Title: Regulatory protein SWI4 (SWI4) in Saccharomyces cerevisiae [P25302]

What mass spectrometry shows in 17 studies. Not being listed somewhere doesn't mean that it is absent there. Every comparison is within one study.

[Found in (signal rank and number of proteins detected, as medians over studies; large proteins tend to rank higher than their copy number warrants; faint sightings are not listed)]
cultured cells — rank 2500 of 3800 (10 studies, middle half 2300 to 2700)

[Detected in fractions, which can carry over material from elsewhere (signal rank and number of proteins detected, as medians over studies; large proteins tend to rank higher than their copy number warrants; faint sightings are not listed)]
cultured cells, chromatin — rank 230 of 4600 (1 study)

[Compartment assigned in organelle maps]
nucleus — yeast cells

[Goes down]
tunicamycin (4 h) vs untreated [wild-type Saccharomyces cerevisiae cells grown in SCD medium]: 2x (n=4)
rpn4 deletion vs wild type, both untreated [wild-type Saccharomyces cerevisiae cells grown in SCD medium]: 1.5x (n=4)
Zeocin vs untreated, in wild-type cells [chromatin fraction of alpha-factor G1-arrested Saccharomyces cerevisiae cells]: 2.1x (n=3)
42 °C for 30 min vs 25 °C, control strain [Saccharomyces cerevisiae anchor-away strain cells]: 2.8x (n=3)

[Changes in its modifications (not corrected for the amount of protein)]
S166 phosphorylation (P25302): nitrogen starvation vs exponential growth, wild type [Saccharomyces cerevisiae wild-type cells grown in synthetic dextrose complete medium]: 2x lower (n=6)
S166 phosphorylation (P25302): starvation vs exponential growth [Saccharomyces cerevisiae BY4741 cells]: quantified only in Exponential (n=2)
S166 and/or T173 phosphorylation (P25302): heat shock vs exponential growth, both untreated [Saccharomyces cerevisiae cells grown in SD medium]: quantified only in exponential untreated (n=3)
S182 phosphorylation (P25302): nitrogen starvation vs exponential growth, wild type [Saccharomyces cerevisiae wild-type cells grown in synthetic dextrose complete medium]: 1.6x lower (n=6)
S255 phosphorylation (P25302): nitrogen starvation vs exponential growth, wild type [Saccharomyces cerevisiae wild-type cells grown in synthetic dextrose complete medium]: 1.6x lower (n=6)
S255 phosphorylation (P25302): starvation vs exponential growth [Saccharomyces cerevisiae BY4741 cells]: quantified only in Exponential (n=2)
S271 phosphorylation (P25302): nitrogen starvation vs exponential growth, wild type [Saccharomyces cerevisiae wild-type cells grown in synthetic dextrose complete medium]: 2.9x lower (n=6)
S456 phosphorylation (P25302): rapamycin for 1 h vs untreated, in npr1 deletion cells [Saccharomyces cerevisiae cells grown in synthetic dextrose complete medium]: 1.6x lower (n=3)
S744 phosphorylation (P25302): nitrogen starvation vs exponential growth, wild type [Saccharomyces cerevisiae wild-type cells grown in synthetic dextrose complete medium]: 1.7x lower (n=6)
S806 phosphorylation (P25302): nitrogen starvation vs exponential growth, wild type [Saccharomyces cerevisiae wild-type cells grown in synthetic dextrose complete medium]: 1.6x lower (n=6)
S816 phosphorylation (P25302): starvation vs exponential growth [Saccharomyces cerevisiae BY4741 cells]: 2.1x lower (n=2)
S840 phosphorylation (P25302): nitrogen starvation vs exponential growth, wild type [Saccharomyces cerevisiae wild-type cells grown in synthetic dextrose complete medium]: 3.9x lower (n=6)
S860 phosphorylation (P25302): starvation vs exponential growth [Saccharomyces cerevisiae BY4741 cells]: quantified only in Exponential (n=2)
T188 phosphorylation (P25302): nitrogen starvation vs exponential growth, wild type [Saccharomyces cerevisiae wild-type cells grown in synthetic dextrose complete medium]: 1.5x lower (n=6)
T20 phosphorylation (P25302): rim15 deletion vs wild type, both treated with rapamycin for 1 h [Saccharomyces cerevisiae cells grown in synthetic dextrose complete medium]: 2.9x lower (n=3)
T20 phosphorylation (P25302): heat shock vs exponential growth, both untreated [Saccharomyces cerevisiae cells grown in SD medium]: 2.6x lower (n=3)
T20 phosphorylation (P25302): nitrogen starvation vs exponential growth, wild type [Saccharomyces cerevisiae wild-type cells grown in synthetic dextrose complete medium]: 2.3x lower (n=6)
T20 phosphorylation (P25302): starvation vs exponential growth [Saccharomyces cerevisiae BY4741 cells]: quantified only in Exponential (n=2)
T458 phosphorylation (P25302): rapamycin for 1 h vs untreated, in npr1 deletion cells [Saccharomyces cerevisiae cells grown in synthetic dextrose complete medium]: 1.8x higher (n=3)
T458 phosphorylation (P25302): nitrogen starvation vs exponential growth, wild type [Saccharomyces cerevisiae wild-type cells grown in synthetic dextrose complete medium]: 1.5x higher (n=6)
T687 phosphorylation (P25302): nitrogen starvation vs exponential growth, wild type [Saccharomyces cerevisiae wild-type cells grown in synthetic dextrose complete medium]: 1.9x lower (n=6)
Y810 phosphorylation (P25302): rapamycin for 1 h vs untreated, in npr1 deletion cells [Saccharomyces cerevisiae cells grown in synthetic dextrose complete medium]: 2.5x lower (n=3)
Y810 phosphorylation (P25302): nitrogen starvation vs exponential growth, wild type [Saccharomyces cerevisiae wild-type cells grown in synthetic dextrose complete medium]: 5.3x lower (n=6)